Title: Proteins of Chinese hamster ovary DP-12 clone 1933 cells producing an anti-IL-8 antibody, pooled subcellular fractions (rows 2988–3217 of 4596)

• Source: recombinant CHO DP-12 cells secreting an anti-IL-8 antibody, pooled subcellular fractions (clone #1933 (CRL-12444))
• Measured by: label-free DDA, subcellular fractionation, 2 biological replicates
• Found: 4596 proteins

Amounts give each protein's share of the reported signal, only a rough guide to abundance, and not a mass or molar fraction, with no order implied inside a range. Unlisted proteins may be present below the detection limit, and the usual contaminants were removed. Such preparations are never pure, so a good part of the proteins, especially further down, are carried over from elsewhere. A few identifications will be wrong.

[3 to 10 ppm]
• H671_1g1178 – Merlin [G3HP12]
• H671_1g1417 – Spartin [G3HGB8]
• H671_1g3844 – 1-acyl-sn-glycerol-3-phosphate acyltransferase [G3HZC6]
• H671_2g6280 – rRNA adenine N(6)-methyltransferase [G3GV26]
• H671_2g6478 – Raftlin-2 [G3HL11]
• H671_3g8530 – SH3 and PX domain-containing protein 2A [G3IB40]
• H671_3g9185 – ATP-dependent RNA helicase DDX18 [G3IBN5]
• H671_3g9971 – Transportin-2 [G3HCW0]
• H671_4g13275 – Mevalonate kinase [G3HI79]
• H671_5g13753 – Nitrilase-like 1 [G3HU11]
• H671_6g15446 – Nucleoporin NUP53 [G3H8H1]
• H671_7g18358 – L-xylulose reductase [G3GXD0]
• H671_xg20761 – Protein FAM50A [G3IBL0]
• I79_000080 – Rab3 GTPase-activating protein non-catalytic subunit [G3GRD7]
• I79_000332 – Rabenosyn-5 [G3GS25]
• I79_000354 – ATP-binding cassette sub-family F member 2 [G3GS44]
• I79_000374 – NEDD8-activating enzyme E1 catalytic subunit [G3GS62]
• I79_000760 – 5-3 exoribonuclease 1 [G3GSY8]
• I79_000774 – RING finger protein 160 [G3GT01]
• I79_000838 – Intersectin-1 [G3GT64]
• I79_000989 – Ubiquitin carboxyl-terminal hydrolase 24 [G3GTK4]
• I79_000995 – Putative prolyl-tRNA synthetase, mitochondrial [G3GTL0]
• I79_001080 – DNA ligase [G3GTU1]
• I79_001096 – Isobutyryl-CoA dehydrogenase, mitochondrial [G3GTV7]
• I79_001235 – Kinetochore protein Spc25 [G3GU82]
• I79_001273 – [Pyruvate dehydrogenase [lipoamide]] kinase isozyme 1, mitochondrial [G3GUB9]
• I79_001388 – 39S ribosomal protein L51, mitochondrial [G3GUM4]
• I79_001451 – DCC-interacting protein 13-alpha [G3GUS8]
• I79_001509 – Vinexin [G3GUY3]
• I79_001736 – Phosphoribosyl pyrophosphate synthetase-associated protein 2 [G3GVJ7]
• I79_001737 – Phosphoribosyl pyrophosphate synthetase-associated protein 2 [G3GVJ8]
• I79_001887 – RING finger protein 11 [G3GVY1]
• I79_001898 – Zinc finger FYVE domain-containing protein 9 [G3GVZ2]
• I79_001907 – Terminal uridylyltransferase 4 [G3GW01]
• I79_002028 – Huntingtin protein [G3GWA8]
• I79_002319 – THUMP domain-containing protein 3 [G3GX84]
• I79_002373 – Putative sodium-coupled neutral amino acid transporter 10 [G3GX59]
• I79_002542 – Kinesin-like protein [G3GXQ0]
• I79_002579 – Protein Mpv17 [G3GXT6]
• I79_003076 – Ribonuclease P protein subunit p40 [G3GZ25]
• I79_003078 – Phenylalanyl-tRNA synthetase, mitochondrial [G3GZ27]
• I79_003145 – Nuclear-interacting partner of ALK [G3GZ63]
• I79_003174 – Pericentriolar material 1 protein [G3GZB3]
• I79_003532 – GTP-binding protein 8 [G3H095]
• I79_003804 – Vam6/Vps39-like protein [G3H0Y4]
• I79_003822 – RNA polymerase-associated protein RTF1-like [G3H102]
• I79_003861 – CLIP-associating protein 1 [G3H137]
• I79_004088 – Beta-centractin [G3H1Q6]
• I79_004150 – Tubulointerstitial nephritis antigen-like [G3H1W4]
• I79_004346 – GTP-binding protein SAR1b [G3H2D6]
• I79_004438 – Digestive organ expansion factor-like [G3H2M2]
• I79_004478 – Lysophosphatidic acid phosphatase type 6 [G3H2Q8]
• I79_004744 – small monomeric GTPase [G3H3C9]
• I79_004863 – Cyclin-Y [G3H3N6]
• I79_004875 – Rho GTPase-activating protein 12 [G3H3P6]
• I79_005082 – Homer protein-like 3 [G3H482]
• I79_005232 – Protein LAP2 [G3H4M7]
• I79_005440 – Folliculin-interacting protein 1 [G3H568]
• I79_005484 – Ferritin heavy chain [G3H5A6]
• I79_005538 – Asparaginyl-tRNA synthetase, cytoplasmic [G3H5F7]
• I79_005639 – DNA mismatch repair protein [G3H5Q3]
• I79_005759 – Purine-rich element-binding protein gamma [G3H626]
• I79_005768 – Dynactin subunit 6 [G3H615]
• I79_006102 – Angiopoietin-4 [G3H6X9]
• I79_006187 – Tetratricopeptide repeat protein 37 [G3H761]
• I79_006316 – Acyl-CoA-binding domain-containing protein 6 [G3H7I4]
• I79_006541 – TSC22 domain family protein 1 [G3H843]
• I79_006594 – Abhydrolase domain-containing protein 14B [G3H894]
• I79_006990 – Nucleolar complex protein 3-like [G3H9C3]
• I79_007256 – Putative methyltransferase NSUN5 [G3HA17]
• I79_007377 – Pre-mRNA-splicing factor CWC22-like [G3HAC9]
• I79_007401 – L-fucose kinase [G3HAF2]
• I79_007470 – Triple functional domain protein [G3HAL1]
• I79_007544 – Histone-lysine N-methyltransferase [G3HAT6]
• I79_007666 – Phospholipid-transporting ATPase [G3HB49]
• I79_007678 – NEDD8 ultimate buster 1 [G3HB58]
• I79_007878 – Rab11 family-interacting protein 3 [G3HBS9]
• I79_008024 – Double-stranded RNA-specific adenosine deaminase [G3HBY8]
• I79_008136 – ATP-dependent RNA helicase DDX51 [G3HCC7]
• I79_008170 – UBX domain-containing protein 6 [G3HCG0]
• I79_008171 – Hepatoma-derived growth factor-related protein 2 [G3HCG1]
• I79_008197 – Receptor-type tyrosine-protein phosphatase S [G3HCI6]
• I79_008318 – Coiled-coil domain-containing protein 47 [G3HCV1]
• I79_008404 – Angiomotin-like protein 2 [G3HD30]
• I79_008533 – Pumilio domain-containing protein C14orf21-like [G3HDC9]
• I79_008920 – Protein Dr1 [G3HED6]
• I79_008958 – Dual specificity protein kinase CLK3 [G3HEH4]
• I79_008973 – CD276 antigen [G3HEI9]
• I79_009195 – RING finger protein 126 [G3HF42]
• I79_009336 – Solute carrier family 2, facilitated glucose transporter member 1 [G3HFF0]
• I79_009421 – Translation initiation factor eIF-2B subunit beta [G3HFQ7]
• I79_009497 – DNA topoisomerase [G3HFY0]
• I79_009590 – 39S ribosomal protein L24, mitochondrial [G3HG71]
• I79_009734 – SAP domain-containing ribonucleoprotein [G3HGJ6]
• I79_009799 – 1-acyl-sn-glycerol-3-phosphate acyltransferase delta [G3HGQ9]
• I79_009837 – Rapamycin-insensitive companion of mTOR [G3HGU6]
• I79_009906 – N-acylneuraminate cytidylyltransferase [G3HH11]
• I79_010000 – DNA-directed RNA polymerase subunit [G3HHA2]
• I79_010021 – Importin subunit alpha [G3HHC3]
• I79_010041 – Transcription elongation regulator 1 [G3HHE1]
• I79_010104 – DNA replication complex GINS protein SLD5 [G3HHI5]
• I79_010134 – 39S ribosomal protein L55, mitochondrial [G3HHN0]
• I79_010226 – Spermine synthase [G3HHW5]
• I79_010300 – Protein kinase C [G3HI35]
• I79_010325 – Protein unc-119-like B [G3HI58]
• I79_010339 – ARF GTPase-activating protein GIT2 [G3HI72]
• I79_010511 – Lysine-specific histone demethylase 1 [G3HIN6]
• I79_010570 – FCH domain only protein 2 [G3HIU3]
• I79_010579 – Receptor-type tyrosine-protein phosphatase mu [G3HIV1]
• I79_010711 – Transcription elongation factor SPT4 [G3HJ77]
• I79_010850 – RING finger protein 103 [G3HJK3]
• I79_010949 – UPF0465 protein C5orf33-like [G3HJU7]
• I79_011063 – Serine/threonine-protein kinase 3 [G3HK46]
• I79_011074 – Cullin-4A [G3HK57]
• I79_011104 – C-terminal-binding protein 1 [G3HK86]
• I79_011280 – Coiled-coil domain-containing protein 51 [G3HKQ1]
• I79_011364 – Histone deacetylase complex subunit SAP30 [G3HKY1]
• I79_011414 – Glutathione S-transferase kappa 1 [G3HL29]
• I79_011633 – Replication factor C subunit 2 [G3HLP3]
• I79_011712 – Signal transducer and activator of transcription [G3HLW8]
• I79_011846 – 28S ribosomal protein S24, mitochondrial [G3HM95]
• I79_011909 – DNA-directed RNA polymerase I subunit RPA49 [G3HME9]
• I79_011938 – Guanine nucleotide-binding protein G(I), alpha-1 subunit [G3HMH5]
• I79_012096 – Inositol monophosphatase 2 [G3HMW7]
• I79_012156 – Alba-like protein C9orf23-like [G3HN25]
• I79_012160 – Pre-mRNA-splicing regulator WTAP [G3HN29]
• I79_012445 – Cell division cycle 5-related protein [G3HNV1]
• I79_012529 – Nucleolar protein 8 [G3HP25]
• I79_012560 – Glucosamine--fructose-6-phosphate aminotransferase [isomerizing] 2 [G3HP56]
• I79_012595 – Chromodomain-helicase-DNA-binding protein 1-like [G3HP88]
• I79_012642 – Cleft lip and palate transmembrane protein 1-like [G3HPD2]
• I79_012660 – Vasodilator-stimulated phosphoprotein [G3HPE8]
• I79_012669 – Symplekin [G3HPF7]
• I79_012691 – CMP-N-acetylneuraminate-beta-galactosamide-alpha-2, 3-sialyltransferase [G3HPH9]
• I79_012720 – Sorting nexin-30 [G3HPK6]
• I79_012746 – L-aminoadipate-semialdehyde dehydrogenase-phosphopantetheinyl transferase [G3HPN1]
• I79_013213 – Nuclease EXOG, mitochondrial [G3HQV7]
• I79_013320 – E3 ubiquitin-protein ligase UBR2 [G3HR57]
• I79_013580 – General transcription factor IIH subunit 2 [G3HRV6]
• I79_013664 – Treacle protein [G3HS38]
• I79_013841 – 39S ribosomal protein L54, mitochondrial [G3HSK8]
• I79_013946 – Long-chain-fatty-acid--CoA ligase 4 [G3HSU8]
• I79_013976 – Calcium-transporting ATPase [G3HSX7]
• I79_014015 – Oxysterol-binding protein [G3HT14]
• I79_014646 – 60 kDa SS-A/Ro ribonucleoprotein [G3HUN3]
• I79_014681 – Tsukushin [G3HUR5]
• I79_014836 – Cysteine sulfinic acid decarboxylase [G3HV59]
• I79_014859 – Trimethyllysine dioxygenase, mitochondrial [G3HV82]
• I79_015053 – Autophagy protein 5 [G3HVR2]
• I79_015304 – Dickkopf-related protein 3 [G3HWE7]
• I79_015559 – Translation initiation factor eIF-2B subunit alpha [G3HX42]
• I79_015571 – ESF1-like [G3HX54]
• I79_015579 – Rac GTPase-activating protein 1 [G3HX62]
• I79_015701 – CTP synthase 2 [G3HXH8]
• I79_016195 – AT-rich interactive domain-containing protein 1A [G3HYQ4]
• I79_016276 – Urokinase plasminogen activator surface receptor [G3HYY3]
• I79_016555 – DNA primase large subunit [G3HZP7]
• I79_016912 – Glycogen synthase kinase-3 alpha [G3I0M4]
• I79_016957 – Actin-binding protein anillin [G3I0R8]
• I79_017181 – Zinc finger protein 639 [G3I1C8]
• I79_017235 – NADH dehydrogenase [ubiquinone] 1 beta subcomplex subunit 1 [G3I1H8]
• I79_017261 – KTEL motif-containing protein 1 [G3I1J9]
• I79_017453 – RNA-binding protein 7 [G3I229]
• I79_017668 – Splicing factor, arginine/serine-rich 8 [G3I2M7]
• I79_017766 – UPF0468 protein C16orf80-like [G3I2X1]
• I79_017822 – Multidrug resistance-associated protein 5 [G3I322]
• I79_017867 – Prolyl endopeptidase [G3I366]
• I79_017887 – Pentatricopeptide repeat-containing protein 1 [G3I386]
• I79_017975 – Deformed epidermal autoregulatory factor 1-like [G3I3G3]
• I79_018144 – GTPase-activating RapGAP domain-like 1 [G3I3X3]
• I79_018250 – C-X-C motif chemokine [G3I474]
• I79_018293 – Something about silencing protein 10 [G3I4B7]
• I79_018424 – Breast cancer anti-estrogen resistance protein 1 [G3I4P1]
• I79_018519 – Protein strawberry notch-like 1 [G3I4X8]
• I79_018536 – ADP-ribosylation factor-binding protein GGA1 [G3I4Z5]
• I79_018559 – Latexin [G3I519]
• I79_018635 – Protein Red [G3I591]
• I79_018680 – Integrator complex subunit 4 [G3I5D5]
• I79_018797 – Acyl-CoA:lysophosphatidylglycerol acyltransferase 1 [G3I5P4]
• I79_018799 – Zinc transporter 1 [G3I5P6]
• I79_018956 – Putative ATP-dependent RNA helicase DDX52 [G3I644]
• I79_018963 – 7SK snRNA methylphosphate capping enzyme [G3I651]
• I79_018968 – Arf-GAP domain and FG repeats-containing protein 2 [G3I656]
• I79_019186 – Splicing factor, arginine/serine-rich 9 [G3I6R0]
• I79_019462 – GDH/6PGL endoplasmic bifunctional protein [G3I7H3]
• I79_019506 – Endoplasmic reticulum metallopeptidase 1 [G3I7L3]
• I79_019844 – Ribosome biogenesis regulatory protein-like [G3I8H1]
• I79_019957 – RNA binding protein fox-1 homolog [G3I8S9]
• I79_020144 – Tetratricopeptide repeat protein 7A [G3I9A8]
• I79_020322 – RNA exonuclease 4 [G3I9R6]
• I79_020429 – 2-oxoisovalerate dehydrogenase subunit alpha, mitochondrial [G3IA13]
• I79_020838 – Protein FAM128 [G3IB49]
• I79_020860 – Ubiquitin carboxyl-terminal hydrolase 19 [G3IB70]
• I79_020868 – WD repeat-containing protein 6 [G3IB76]
• I79_020946 – Protein furry-like-like [G3IBC6]
• I79_021004 – Putative ATP-dependent RNA helicase DDX20 [G3IBI3]
• I79_021093 – Sterol regulatory element-binding protein 2 [G3IBR7]
• I79_021124 – Putative bifunctional methylenetetrahydrofolate dehydrogenase/cyclohydrolase 2 [G3IBU1]
• I79_021201 – Exocyst complex component 5 [G3IC14]
• I79_021537 – Threonine synthase-like 1 [G3ICY2]
• I79_021582 – Nucleoporin p54 [G3ID20]
• I79_021610 – La-related protein 7 [G3ID44]
• I79_021634 – Exostosin-like 2 [G3ID62]
• I79_021677 – Charged multivesicular body protein 2b [G3IDA1]
• I79_021812 – Transcription factor p65 [G3IDM9]
• I79_021818 – EH domain-binding protein 1-like protein 1 [G3IDN5]
• I79_022308 – DNA-binding protein SMUBP-2 [G3IEZ7]
• I79_022759 – Protein GPR107 [G3IG78]
• I79_022796 – Mitochondrial ribonuclease P protein 3 [G3IGB3]
• I79_023072 – Kynurenine--oxoglutarate transaminase 1 [G3IGZ5]
• I79_023104 – CCR4-NOT transcription complex subunit 2 [G3IH26]
• I79_023156 – Ribosome maturation protein SBDS [G3IH72]
• I79_023217 – Bcl-2-like protein 12 [G3IHC8]
• I79_023513 – Phosphomannomutase [G3II51]
• I79_023611 – Serpin B8 [G3IIE3]
• I79_023807 – DnaJ-like subfamily B member 14 [G3IIX9]
• I79_023969 – Putative D-tyrosyl-tRNA(Tyr) deacylase 2 [G3IJD6]
• I79_024061 – Ubiquitin carboxyl-terminal hydrolase 28 [G3IJM5]
• I79_024193 – PITSLRE serine/threonine-protein kinase CDC2L1 [G3IK01]
• I79_024222 – Glycerol-3-phosphate acyltransferase 3 [G3IK30]
• I79_024229 – WD repeat-containing protein 75 [G3IK36]
• I79_024351 – Peroxisomal N(1)-acetyl-spermine/spermidine oxidase [G3IKF0]
• I79_024485 – THO complex subunit 2 [G3IKT2]
• I79_024804 – Nitric oxide synthase-interacting protein [G3ILN4]
• I79_024859 – Golgi membrane protein 1 [G3ILT7]
• I79_024883 – Calpain-1 catalytic subunit [G3ILW1]
• I79_024914 – Abhydrolase domain-containing protein 11 [G3ILY8]
• I79_025297 – Very low-density lipoprotein receptor [G3IMZ0]
• I79_025948 – Coiled-coil domain-containing protein 137 [G3IPN0]
• I79_025983 – Pre-mRNA-processing-splicing factor 8 [G3IPR4]